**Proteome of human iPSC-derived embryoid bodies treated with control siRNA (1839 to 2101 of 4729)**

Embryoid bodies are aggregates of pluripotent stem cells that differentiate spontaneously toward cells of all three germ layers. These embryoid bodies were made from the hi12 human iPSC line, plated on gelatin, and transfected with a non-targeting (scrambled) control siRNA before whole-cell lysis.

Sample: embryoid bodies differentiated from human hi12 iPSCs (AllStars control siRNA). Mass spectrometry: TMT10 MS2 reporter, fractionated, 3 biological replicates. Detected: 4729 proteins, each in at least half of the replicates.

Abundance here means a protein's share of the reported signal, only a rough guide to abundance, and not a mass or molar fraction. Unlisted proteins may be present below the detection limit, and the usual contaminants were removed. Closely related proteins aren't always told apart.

1839. CD9 antigen (CD9) [P21926] | 110 ppm
1840. Mitochondrial 2-oxoglutarate/malate carrier protein (SLC25A11) [Q02978] | 110 ppm
1841. Transcriptional repressor CTCF (CTCF) [P49711] | 110 ppm
1842. Heat shock 70 kDa protein 13 (HSPA13) [P48723] | 110 ppm
1843. Pyruvate dehydrogenase protein X component, mitochondrial (PDHX) [O00330] | 110 ppm
1844. Ras-related protein Rab-23 (RAB23) [Q9ULC3] | 110 ppm
1845. BUB3-interacting and GLEBS motif-containing protein ZNF207 (ZNF207) [O43670] | 110 ppm
1846. Exosome complex component RRP40 (EXOSC3) [Q9NQT5] | 110 ppm
1847. Succinate dehydrogenase [ubiquinone] iron-sulfur subunit, mitochondrial (SDHB) [P21912] | 110 ppm
1848. Calcium/calmodulin-dependent protein kinase type II subunit delta (CAMK2D) [Q13557] | 110 ppm
1849. Probable serine carboxypeptidase CPVL (CPVL) [Q9H3G5] | 110 ppm
1850. Aminoacylase-1 (ACY1) [Q03154] | 110 ppm
1851. N-acylneuraminate cytidylyltransferase (CMAS) [Q8NFW8] | 110 ppm
1852. Nectin-2 (NECTIN2) [Q92692] | 110 ppm
1853. Protein lin-28 homolog B (LIN28B) [Q6ZN17] | 110 ppm
1854. Golgi-associated PDZ and coiled-coil motif-containing protein (GOPC) [Q9HD26] | 110 ppm
1855. 3-mercaptopyruvate sulfurtransferase (MPST) [P25325] | 110 ppm
1856. Targeting protein for Xklp2 (TPX2) [Q9ULW0] | 110 ppm
1857. Protein FRG1 (FRG1) [Q14331] | 110 ppm
1858. SRA stem-loop-interacting RNA-binding protein, mitochondrial (SLIRP) [Q9GZT3] | 110 ppm
1859. Dynein light chain 2, cytoplasmic (DYNLL2) [Q96FJ2] | 110 ppm
1860. NF-X1-type zinc finger protein NFXL1 (NFXL1) [Q6ZNB6] | 110 ppm
1861. Acylglycerol kinase, mitochondrial (AGK) [Q53H12] | 110 ppm
1862. GTPase-activating protein and VPS9 domain-containing protein 1 (GAPVD1) [Q14C86] | 110 ppm
1863. Gamma-soluble NSF attachment protein (NAPG) [Q99747] | 110 ppm
1864. RNA-binding protein with serine-rich domain 1 (RNPS1) [Q15287] | 110 ppm
1865. Adenosine kinase (ADK) [P55263] | 110 ppm
1866. Peptidyl-prolyl cis-trans isomerase G (PPIG) [Q13427] | 110 ppm
1867. Lanosterol synthase (LSS) [P48449] | 110 ppm
1868. Protein phosphatase 3 catalytic subunit alpha (PPP3CA) [Q08209] | 110 ppm
1869. Leukocyte elastase inhibitor (SERPINB1) [P30740] | 110 ppm
1870. Dedicator of cytokinesis protein 7 (DOCK7) [Q96N67] | 110 ppm
1871. Complement decay-accelerating factor (CD55) [P08174] | 110 ppm
1872. Coatomer subunit zeta-1 (COPZ1) [P61923] | 110 ppm
1873. Vascular endothelial growth factor receptor 1 (FLT1) [P17948] | 110 ppm
1874. Selenoprotein H (SELENOH) [Q8IZQ5] | 110 ppm
1875. Deoxycytidine kinase (DCK) [P27707] | 110 ppm
1876. Cytospin-B (SPECC1) [Q5M775] | 110 ppm
1877. Mitochondrial dicarboxylate carrier (B4DLN1) | 110 ppm
1878. Protein FAM98B (FAM98B) [Q52LJ0] | 110 ppm
1879. Lysosomal Pro-X carboxypeptidase (PRCP) [P42785] | 110 ppm
1880. Phosphatidylinositol 3,4,5-trisphosphate 5-phosphatase 2 (INPPL1) [O15357] | 110 ppm
1881. Testis-expressed protein 10 (TEX10) [Q9NXF1] | 110 ppm
1882. CCR4-NOT transcription complex subunit 3 (CNOT3) [O75175] | 110 ppm
1883. Cullin-5 (CUL5) [Q93034] | 110 ppm
1884. Peroxidasin homolog (PXDN) [Q92626] | 110 ppm
1885. 26S proteasome non-ATPase regulatory subunit 9 (PSMD9) [O00233] | 110 ppm
1886. MAP7 domain-containing protein 1 (MAP7D1) [Q3KQU3] | 110 ppm
1887. Plexin-A2 (PLXNA2) [O75051] | 110 ppm
1888. CCA tRNA nucleotidyltransferase 1, mitochondrial (TRNT1) [Q96Q11] | 110 ppm
1889. Angio-associated migratory cell protein (AAMP) [Q13685] | 110 ppm
1890. Striatin-3 (STRN3) [Q13033] | 110 ppm
1891. Importin subunit alpha-5 (KPNA1) [P52294] | 110 ppm
1892. Regulation of nuclear pre-mRNA domain-containing protein 1A (RPRD1A) [Q96P16] | 110 ppm
1893. Cancer-related nucleoside-triphosphatase (NTPCR) [Q9BSD7] | 110 ppm
1894. Aflatoxin B1 aldehyde reductase member 2 (AKR7A2) [O43488] | 110 ppm
1895. DBIRD complex subunit ZNF326 (ZNF326) [Q5BKZ1] | 110 ppm
1896. Activating transcription factor 7-interacting protein 1 (ATF7IP) [Q6VMQ6] | 110 ppm
1897. Acyl-protein thioesterase 2 (LYPLA2) [O95372] | 110 ppm
1898. Mitochondrial import inner membrane translocase subunit Tim13 (TIMM13) [Q9Y5L4] | 110 ppm
1899. U1 small nuclear ribonucleoprotein A (SNRPA) [P09012] | 110 ppm
1900. General transcription factor 3C polypeptide 3 (GTF3C3) [Q9Y5Q9] | 110 ppm
1901. Mitogen-activated protein kinase 3 (MAPK3) [P27361] | 110 ppm
1902. TBC1 domain family member 15 (TBC1D15) [Q8TC07] | 110 ppm
1903. Ubiquitin carboxyl-terminal hydrolase 47 (USP47) [Q96K76] | 110 ppm
1904. Ethylmalonyl-CoA decarboxylase (ECHDC1) [Q9NTX5] | 110 ppm
1905. MMS19 nucleotide excision repair protein homolog (MMS19) [Q96T76] | 110 ppm
1906. Golgi-resident adenosine 3',5'-bisphosphate 3'-phosphatase (BPNT2) [Q9NX62] | 110 ppm
1907. Rho guanine nucleotide exchange factor 1 (ARHGEF1) [Q92888] | 110 ppm
1908. Microtubule-associated protein 1 light chain 3 beta (MAP1LC3B/MAP1LC3B2) [Q9GZQ8] | 110 ppm
1909. Y-box-binding protein 3 (YBX3) [P16989] | 110 ppm
1910. Golgi resident protein GCP60 (ACBD3) [Q9H3P7] | 110 ppm
1911. Cap-specific mRNA (nucleoside-2'-O-)-methyltransferase 1 (CMTR1) [Q8N1G2] | 110 ppm
1912. Beta-galactosidase (GLB1) [P16278] | 110 ppm
1913. Enhancer of mRNA-decapping protein 4 (EDC4) [Q6P2E9] | 110 ppm
1914. Disabled homolog 2 (DAB2) [P98082] | 110 ppm
1915. Centromere protein V (CENPV) [Q7Z7K6] | 110 ppm
1916. Oxysterol-binding protein-related protein 8 (OSBPL8) [Q9BZF1] | 110 ppm
1917. 26S proteasome non-ATPase regulatory subunit 10 (PSMD10) [O75832] | 110 ppm
1918. Peptidyl-prolyl cis-trans isomerase NIMA-interacting 1 (PIN1) [Q13526] | 110 ppm
1919. Probable ATP-dependent RNA helicase DDX47 (DDX47) [Q9H0S4] | 110 ppm
1920. Pleiotropic regulator 1 (PLRG1) [O43660] | 110 ppm
1921. Guanine nucleotide-binding protein-like 1 (GNL1) [P36915] | 110 ppm
1922. Proteasome activator complex subunit 3 (PSME3) [P61289] | 110 ppm
1923. NADH dehydrogenase [ubiquinone] 1 alpha subcomplex subunit 8 (NDUFA8) [P51970] | 110 ppm
1924. Isovaleryl-CoA dehydrogenase, mitochondrial (IVD) [P26440] | 110 ppm
1925. 14 kDa phosphohistidine phosphatase (PHPT1) [Q9NRX4] | 110 ppm
1926. Centromere/kinetochore protein zw10 homolog (ZW10) [O43264] | 110 ppm
1927. Mannose-1-phosphate guanylyltransferase catalytic subunit beta (GMPPB) [Q9Y5P6] | 110 ppm
1928. Microsomal glutathione S-transferase 1 (MGST1) [P10620] | 110 ppm
1929. Uncharacterized protein C11orf98 (C11orf98) [E9PRG8] | 110 ppm
1930. 2-iminobutanoate/2-iminopropanoate deaminase (RIDA) [P52758] | 110 ppm
1931. Protein MAK16 homolog (MAK16) [Q9BXY0] | 110 ppm
1932. Lysosome-associated membrane glycoprotein 1 (LAMP1) [P11279] | 110 ppm
1933. Junctional adhesion molecule A (F11R) [Q9Y624] | 110 ppm
1934. Glycogen synthase kinase-3 beta (GSK3B) [P49841] | 100 ppm
1935. Fanconi anemia group D2 protein (FANCD2) [Q9BXW9] | 100 ppm
1936. Collagen alpha-2(IV) chain (COL4A2) [P08572] | 100 ppm
1937. Dedicator of cytokinesis protein 9 (DOCK9) [Q9BZ29] | 100 ppm
1938. SH3 domain-binding protein 1 (SH3BP1/BARGIN) [Q9Y3L3] | 100 ppm
1939. Axin interactor, dorsalization-associated protein (AIDA) [Q96BJ3] | 100 ppm
1940. Probable ATP-dependent RNA helicase DDX10 (DDX10) [Q13206] | 100 ppm
1941. G-patch domain and KOW motifs-containing protein (GPKOW) [Q92917] | 100 ppm
1942. NADH dehydrogenase [ubiquinone] 1 alpha subcomplex subunit 9, mitochondrial (NDUFA9) [Q16795] | 100 ppm
1943. Fibronectin type III domain-containing protein 3B (FNDC3B) [Q53EP0] | 100 ppm
1944. Pre-mRNA-processing factor 17 (CDC40) [O60508] | 100 ppm
1945. Ubiquitin-conjugating enzyme E2 C (UBE2C) [O00762] | 100 ppm
1946. Cofilin-2 (CFL2) [Q9Y281] | 100 ppm
1947. Tumor susceptibility gene 101 protein (TSG101) [Q99816] | 100 ppm
1948. Chromatin target of PRMT1 protein (CHTOP) [Q9Y3Y2] | 100 ppm
1949. Rho guanine nucleotide exchange factor 7 (ARHGEF7) [Q14155] | 100 ppm
1950. E3 ubiquitin-protein ligase CBL (CBL) [P22681] | 100 ppm
1951. TATA-binding protein-associated factor 2N (TAF15) [Q92804] | 100 ppm
1952. YTH domain-containing family protein 3 (YTHDF3) [Q7Z739] | 100 ppm
1953. Glutamate-rich WD repeat-containing protein 1 (GRWD1) [Q9BQ67] | 100 ppm
1954. Ras-related protein Ral-B (RALB) [P11234] | 100 ppm
1955. Pogo transposable element with ZNF domain (POGZ) [Q7Z3K3] | 100 ppm
1956. C-Jun-amino-terminal kinase-interacting protein 4 (SPAG9) [O60271] | 100 ppm
1957. Small ribosomal subunit protein mS22 (MRPS22) [P82650] | 100 ppm
1958. Nucleoporin NUP35 (NUP35) [Q8NFH5] | 100 ppm
1959. Glutathione S-transferase Mu 3 (GSTM3) [P21266] | 100 ppm
1960. ATP-dependent RNA helicase DDX24 (DDX24) [Q9GZR7] | 100 ppm
1961. Pyrroline-5-carboxylate reductase 2 (PYCR2) [Q96C36] | 100 ppm
1962. Large neutral amino acids transporter small subunit 1 (SLC7A5) [Q01650] | 100 ppm
1963. DnaJ homolog subfamily B member 6 (DNAJB6) [O75190] | 100 ppm
1964. Low molecular weight phosphotyrosine protein phosphatase (ACP1) [P24666] | 100 ppm
1965. Geranylgeranyl transferase type-2 subunit alpha (RABGGTA) [Q92696] | 100 ppm
1966. Small acidic protein (SMAP) [O00193] | 100 ppm
1967. Small ribosomal subunit protein uS7m (MRPS7) [Q9Y2R9] | 100 ppm
1968. Crooked neck-like protein 1 (CRNKL1) [Q9BZJ0] | 100 ppm
1969. GRIP and coiled-coil domain-containing protein 2 (GCC2) [Q8IWJ2] | 100 ppm
1970. Isocitrate dehydrogenase [NAD] subunit beta, mitochondrial (IDH3B) [O43837] | 100 ppm
1971. Protein SDA1 homolog (SDAD1) [Q9NVU7] | 100 ppm
1972. WD repeat-containing protein 11 (WDR11) [Q9BZH6] | 100 ppm
1973. Peptidyl-prolyl cis-trans isomerase FKBP9 (FKBP9) [O95302] | 100 ppm
1974. Negative elongation factor A (NELFA) [Q9H3P2] | 100 ppm
1975. Jupiter microtubule associated homolog 1 (JPT1) [Q9UK76] | 100 ppm
1976. Acetoacetyl-CoA synthetase (AACS) [Q86V21] | 100 ppm
1977. U4/U6 small nuclear ribonucleoprotein Prp3 (PRPF3) [O43395] | 100 ppm
1978. Serine/threonine-protein kinase WNK1 (WNK1) [Q9H4A3] | 100 ppm
1979. Serine palmitoyltransferase 1 (SPTLC1) [O15269] | 100 ppm
1980. Transcriptional repressor protein YY1 (YY1/YY2) [P25490] | 100 ppm
1981. Epsin-1 (EPN1) [Q9Y6I3] | 100 ppm
1982. PTB domain-containing engulfment adapter protein 1 (GULP1) [Q9UBP9] | 100 ppm
1983. Protein virilizer homolog (VIRMA) [Q69YN4] | 100 ppm
1984. Transmembrane protein 33 (TMEM33) [P57088] | 100 ppm
1985. Putative ATP-dependent RNA helicase DHX57 (DHX57) [Q6P158] | 100 ppm
1986. Glycine dehydrogenase (decarboxylating), mitochondrial (GLDC) [P23378] | 100 ppm
1987. Dual specificity protein phosphatase 3 (DUSP3) [P51452] | 100 ppm
1988. Protein LSM14 homolog A (LSM14A) [Q8ND56] | 100 ppm
1989. Dimethyladenosine transferase (DIMT1) [Q9UNQ2] | 100 ppm
1990. Actin-related protein 2/3 complex subunit 5-like protein (ARPC5L) [Q9BPX5] | 100 ppm
1991. Dehydrogenase/reductase SDR family member 4 (DHRS4) [Q9BTZ2] | 100 ppm
1992. Disks large-associated protein 5 (DLGAP5) [Q15398] | 100 ppm
1993. DNA fragmentation factor subunit alpha (DFFA) [O00273] | 100 ppm
1994. Glutathione S-transferase Mu 2 (GSTM2) [P28161] | 100 ppm
1995. DNA (cytosine-5)-methyltransferase 3A (DNMT3A) [Q9Y6K1] | 100 ppm
1996. Ubiquitin recognition factor in ER-associated degradation protein 1 (UFD1) [Q92890] | 100 ppm
1997. N-acetylated-alpha-linked acidic dipeptidase 2 (NAALAD2) [Q9Y3Q0] | 99 ppm
1998. Ribosomal biogenesis protein LAS1L (LAS1L) [Q9Y4W2] | 99 ppm
1999. DNA primase small subunit (PRIM1) [P49642] | 99 ppm
2000. Growth hormone-inducible transmembrane protein (GHITM) [Q9H3K2] | 99 ppm
2001. E3 ubiquitin-protein ligase BRE1B (RNF40) [O75150] | 99 ppm
2002. Small nuclear ribonucleoprotein G (SNRPG/SNRPGP15) [P62308] | 99 ppm
2003. DAZ-associated protein 1 (DAZAP1) [Q96EP5] | 99 ppm
2004. Sushi, von Willebrand factor type A, EGF and pentraxin domain-containing protein 1 (SVEP1) [Q4LDE5] | 99 ppm
2005. Pre-mRNA-splicing factor 38A (PRPF38A) [Q8NAV1] | 99 ppm
2006. E3 ubiquitin-protein ligase UBR5 (UBR5) [O95071] | 99 ppm
2007. N(6)-adenosine-methyltransferase catalytic subunit METTL3 (METTL3) [Q86U44] | 99 ppm
2008. Wings apart-like protein homolog (WAPL) [Q7Z5K2] | 98 ppm
2009. BMP-binding endothelial regulator protein (BMPER) [Q8N8U9] | 98 ppm
2010. Carnitine O-palmitoyltransferase 2, mitochondrial (CPT2) [P23786] | 98 ppm
2011. Methyl-CpG-binding domain protein 3 (MBD3) [O95983] | 98 ppm
2012. Zinc finger CCHC domain-containing protein 8 (ZCCHC8) [Q6NZY4] | 98 ppm
2013. Fragile X messenger ribonucleoprotein 1 (FMR1) [Q06787] | 98 ppm
2014. Ubiquitin-fold modifier-conjugating enzyme 1 (UFC1) [Q9Y3C8] | 98 ppm
2015. Cyclin-dependent kinase 6 (CDK6) [Q00534] | 98 ppm
2016. DNA repair protein XRCC4 (XRCC4) [Q13426] | 98 ppm
2017. Surfeit locus protein 6 (SURF6) [O75683] | 98 ppm
2018. NAD(P)H-hydrate epimerase (NAXE) [Q8NCW5] | 98 ppm
2019. Claudin-6 (CLDN6) [P56747] | 97 ppm
2020. Presequence protease, mitochondrial (PITRM1) [Q5JRX3] | 97 ppm
2021. Golgin subfamily A member 5 (GOLGA5) [Q8TBA6] | 97 ppm
2022. Ribosome quality control complex subunit NEMF (NEMF) [O60524] | 97 ppm
2023. Nucleoporin p54 (NUP54) [Q7Z3B4] | 97 ppm
2024. Putative E3 ubiquitin-protein ligase UBR7 (UBR7) [Q8N806] | 97 ppm
2025. Mitochondrial import inner membrane translocase subunit Tim9 (TIMM9) [Q9Y5J7] | 97 ppm
2026. Protein MIX23 (MIX23) [Q4VC31] | 97 ppm
2027. Mitochondrial import inner membrane translocase subunit TIM14 (DNAJC19) [Q96DA6] | 97 ppm
2028. Survival of motor neuron-related-splicing factor 30 (SMNDC1) [O75940] | 97 ppm
2029. Elongin-A (ELOA) [Q14241] | 97 ppm
2030. Probable U3 small nucleolar RNA-associated protein 11 (UTP11) [Q9Y3A2] | 97 ppm
2031. Four and a half LIM domains protein 1 (FHL1) [Q13642] | 97 ppm
2032. Galactose mutarotase (GALM) [Q96C23] | 97 ppm
2033. DDB1- and CUL4-associated factor 13 (DCAF13) [Q9NV06] | 96 ppm
2034. REST corepressor 2 (RCOR2) [Q8IZ40] | 96 ppm
2035. Serine/threonine-protein phosphatase PP1-alpha catalytic subunit (PPP1CA) [P62136] | 96 ppm
2036. Small ribosomal subunit protein uS5m (MRPS5) [P82675] | 96 ppm
2037. Peptidyl-prolyl cis-trans isomerase FKBP1A (FKBP1A) [P62942] | 96 ppm
2038. RNA 3'-terminal phosphate cyclase-like protein (RCL1) [Q9Y2P8] | 95 ppm
2039. Protein Wiz (WIZ) [O95785] | 95 ppm
2040. Poly(A)-specific ribonuclease PARN (PARN) [O95453] | 95 ppm
2041. m7GpppX diphosphatase (DCPS) [Q96C86] | 95 ppm
2042. Centromere protein F (CENPF) [P49454] | 95 ppm
2043. Methylcrotonoyl-CoA carboxylase beta chain, mitochondrial (MCCC2) [Q9HCC0] | 95 ppm
2044. SWI/SNF-related matrix-associated actin-dependent regulator of chromatin subfamily D member 1 (SMARCD1) [Q96GM5] | 95 ppm
2045. Mothers against decapentaplegic homolog 4 (SMAD4) [Q13485] | 95 ppm
2046. Lipoma-preferred partner (LPP) [Q93052] | 94 ppm
2047. Tetratricopeptide repeat protein 4 (TTC4) [O95801] | 94 ppm
2048. Ubiquitin-like modifier-activating enzyme 5 (UBA5) [Q9GZZ9] | 94 ppm
2049. SWI/SNF complex subunit SMARCC2 (SMARCC2) [Q8TAQ2] | 94 ppm
2050. Rho-associated protein kinase 2 (ROCK2) [O75116] | 94 ppm
2051. Probable ATP-dependent RNA helicase DDX41 (DDX41) [Q9UJV9] | 94 ppm
2052. Ubiquitin-conjugating enzyme E2 D3 (UBE2D3) [P61077] | 94 ppm
2053. Granule associated Rac and RHOG effector protein 1 (GARRE1) [O15063] | 94 ppm
2054. Nucleoporin p58/p45 (NUP58) [Q9BVL2] | 94 ppm
2055. NAD(P)H dehydrogenase [quinone] 1 (NQO1) [P15559] | 94 ppm
2056. Origin recognition complex subunit 3 (ORC3) [Q9UBD5] | 94 ppm
2057. Sorting nexin-12 (SNX12) [Q9UMY4] | 94 ppm
2058. EF-hand domain-containing protein D2 (EFHD2) [Q96C19] | 93 ppm
2059. RNA polymerase-associated protein LEO1 (LEO1) [Q8WVC0] | 93 ppm
2060. Protein unc-119 homolog B (UNC119B) [A6NIH7] | 93 ppm
2061. Striatin-interacting protein 1 (STRIP1) [Q5VSL9] | 93 ppm
2062. Succinyl-CoA:3-ketoacid coenzyme A transferase 1, mitochondrial (OXCT1) [P55809] | 93 ppm
2063. 72 kDa type IV collagenase (MMP2) [P08253] | 93 ppm
2064. Tyrosine-protein phosphatase non-receptor type 12 (PTPN12) [Q05209] | 93 ppm
2065. GA-binding protein alpha chain (GABPA) [Q06546] | 93 ppm
2066. Peptidyl-prolyl cis-trans isomerase E (PPIE) [Q9UNP9] | 93 ppm
2067. Anillin (ANLN) [Q9NQW6] | 93 ppm
2068. Oxysterol-binding protein-related protein 9 (OSBPL9) [Q96SU4] | 93 ppm
2069. Ras-related protein Rab-35 (RAB35) [Q15286] | 93 ppm
2070. CAP-Gly domain-containing linker protein 1 (CLIP1) [P30622] | 93 ppm
2071. Programmed cell death protein 6 (PDCD6) [O75340] | 93 ppm
2072. G2/mitotic-specific cyclin-B1 (CCNB1) [P14635] | 93 ppm
2073. Transcription and mRNA export factor ENY2 (ENY2) [Q9NPA8] | 93 ppm
2074. Peptidyl-prolyl cis-trans isomerase FKBP5 (FKBP5) [Q13451] | 92 ppm
2075. Small ribosomal subunit protein mS23 (MRPS23) [Q9Y3D9] | 92 ppm
2076. RNA helicase aquarius (AQR) [O60306] | 92 ppm
2077. Ras-related protein Rab-3B (RAB3B) [P20337] | 92 ppm
2078. Golgin subfamily A member 2 (GOLGA2) [Q08379] | 92 ppm
2079. p21-activated protein kinase-interacting protein 1 (PAK1IP1) [Q9NWT1] | 92 ppm
2080. Oxaloacetate tautomerase FAHD2A, mitochondrial (FAHD2A/FAHD2B) [Q96GK7] | 92 ppm
2081. RNA-binding protein 5 (RBM5) [P52756] | 92 ppm
2082. Glutaryl-CoA dehydrogenase, mitochondrial (GCDH) [Q92947] | 92 ppm
2083. WASH complex subunit 4 (WASHC4) [Q2M389] | 92 ppm
2084. E3 ubiquitin-protein ligase UHRF1 (UHRF1) [Q96T88] | 92 ppm
2085. Arginase-2, mitochondrial (ARG2) [P78540] | 92 ppm
2086. U6 snRNA-associated Sm-like protein LSm4 (LSM4) [Q9Y4Z0] | 92 ppm
2087. Membrane-associated progesterone receptor component 2 (PGRMC2) [O15173] | 92 ppm
2088. Mitochondrial import inner membrane translocase subunit TIM16 (PAM16) [Q9Y3D7] | 92 ppm
2089. Uridine-cytidine kinase 2 (UCK2) [Q9BZX2] | 92 ppm
2090. Chromodomain-helicase-DNA-binding protein 8 (CHD8) [Q9HCK8] | 92 ppm
2091. Rab GTPase-activating protein 1 (RABGAP1) [Q9Y3P9] | 92 ppm
2092. OCIA domain-containing protein 1 (OCIAD1) [Q9NX40] | 92 ppm
2093. Cytochrome c oxidase subunit NDUFA4 (NDUFA4) [O00483] | 91 ppm
2094. DnaJ homolog subfamily A member 3, mitochondrial (DNAJA3) [Q96EY1] | 91 ppm
2095. Deaminated glutathione amidase (NIT1) [Q86X76] | 91 ppm
2096. DNA-directed RNA polymerase I subunit RPA1 (POLR1A) [O95602] | 91 ppm
2097. Clustered mitochondria protein homolog (CLUH) [O75153] | 91 ppm
2098. Proteasome assembly chaperone 2 (PSMG2) [Q969U7] | 91 ppm
2099. CTP synthase 2 (CTPS2) [Q9NRF8] | 91 ppm
2100. Transmembrane emp24 domain-containing protein 2 (TMED2) [Q15363] | 91 ppm
2101. Serine/threonine-protein phosphatase 4 regulatory subunit 1 (PPP4R1) [Q8TF05] | 91 ppm